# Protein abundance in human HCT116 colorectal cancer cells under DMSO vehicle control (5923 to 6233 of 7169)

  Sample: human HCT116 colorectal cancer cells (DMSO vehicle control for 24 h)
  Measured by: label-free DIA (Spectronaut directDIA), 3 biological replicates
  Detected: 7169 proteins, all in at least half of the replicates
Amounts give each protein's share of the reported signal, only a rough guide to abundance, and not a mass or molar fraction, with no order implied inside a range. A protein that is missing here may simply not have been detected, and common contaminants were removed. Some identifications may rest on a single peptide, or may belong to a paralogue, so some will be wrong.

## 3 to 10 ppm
ABHD17B; ABLIM1; ACAA2; ACYP2; ADGRA3; ADGRG6; AFAP1; AGAP1; AKAP11; AKAP8; ALAD; ALAS1; ALKBH3; AMBRA1; ARAP3; ARFGAP3.
ARHGAP45; ARL5A; ATG12; BANP; BARD1; BCR; BECN1; BRAF; BRD9; BRPF3; BSPRY; C19orf25; C1orf174; C2orf69; C3; C5orf22.
CALCOCO1; CAMLG; CAPN5; CBX6; CCNQ; CDC6; CDK5RAP2; CDS1; CENPV; CEP170; CEP41; CEP55; CFAP97; CHD3; CHD7; CHDH.
CIT; COL6A2; COMMD1; CORO2A; COX6A1; CTNNAL1; CUL7; CYB561D2; CYLD; CYP4F11; DAGLB; DAPK3; DDX60; DHRS13; DIAPH2; DICER1.
DIP2A; DLG3; DLG5; DLGAP4; DMAC2; DOCK6; DUSP9; EDEM1; EEF2K; EGLN1; ELAC1; ELF3; ELOVL7; EPHA1; EPM2AIP1; EPN3.
ERF; EXOC6B; FAM83B; FAM83F; FBXL19; FBXO45; FBXW9; FIG4; FRRS1; FUT8; GDE1; GGCX; GGPS1; GGT1; GHDC; GLB1L2.
GPAM; GPR108; GSE1; GTSF1; H6PD; HDAC8; HERPUD1; HIRA; HMGXB3; HMGXB4; ICE2; IFI35; IFT52; IFT81; IGSF8; IKBKB.
ING1; INO80; INPP5A; INPP5K; KAT2A; KBTBD4; KCNAB2; KDM5C; KIF20B; KLHL22; KLHL26; KLHL42; KRTCAP3; LCN2; LGALSL; LIAS.
LPGAT1; LRPAP1; LRRC58; LYRM1; LZTR1; MADD; MAP1B; MAP2; MAP3K4; MAP3K6; MBTD1; MEAK7; MED28; MED29; MED30; MEF2D.
METTL8; Mgu; MICAL2; MINK1; MITD1; MRPL30; MRPL33; MRPL57; MRPS6; MRS2; MSRA; MTCL1; MTMR14; MXD3; MXRA7; MYL9.
MYO15A; NCOA7; NDUFC1; NECTIN3; NEDD4; NEDD8; NEK1; NEK7; NEO1; NHEJ1; NHSL1; NMT2; NOTCH1; NPEPL1; NPRL3; NR2C2.
NRM; NUMBL; NUSAP1; OASL; OGDHL; OXNAD1; P3H4; PARD3; PCGF6; PDK1; PDK2; PEDS1; PEX12; PFKFB4; PHPT1; PI4KB.
PIK3CA; PKN3; PLEKHO2; PLSCR3; POLR3D; POLR3E; POLR3G; POP5; PPP1R21; PPP3CC; PREPL; PRKCA; PRKD3; PRXL2A; PSD3; PTS.
PUSL1; RAB29; RAB3IL1; RAB4B; RAD1; RAI1; RALGAPA2; RAPH1; RASA3; RCCD1; REEP3; RELB; RILPL1; RINL; RNF13; RNF138.
RNF149; RNF181; RPAP2; RPUSD4; SAMD4B; SCLY; SDE2; SDF2; SEMA6B; SENP8; SEPTIN6; SFT2D3; SH3BP4; SHQ1; SIGIRR; SIN3B.
SLC12A9; SLC1A3; SLC20A2; SLC25A17; SLC25A26; SLC25A30; SLC29A2; SLC30A5; SLC7A6; SMIM26; SNAPIN; SNRNP27; SOS1; SPC25; SPECC1; SPIRE1.
SPTBN2; SPTBN4; SRD5A3; SRGAP1; SSX2IP; STX16; SUFU; SUV39H1; SYT7; SYTL3; TAF1B; TAF5L; TARBP2; TBC1D13; TBC1D22A; TCP11L1.
TCTN3; TEX2; TGIF2-C20orf24; THAP11; THEM4; TIMM10; TMEM168; TMEM87B; TNRC6A; TOMM40L; TPBG; TPRG1L; TRAPPC8; TRIM23; TRIM27; TRIM41.
TRIM56; TRMT11; TTC7B; TTC9C; TTF2; TUBE1; TUBGCP6; TUT1; TXN2; TYW3; UBL4A; VGF; VPS13B; WDR54; ZBTB9; ZC3H8.
ZMYND11; ZNF277; ZNF384; ZNF385A; ZNF687; ZNF827; ZNHIT6.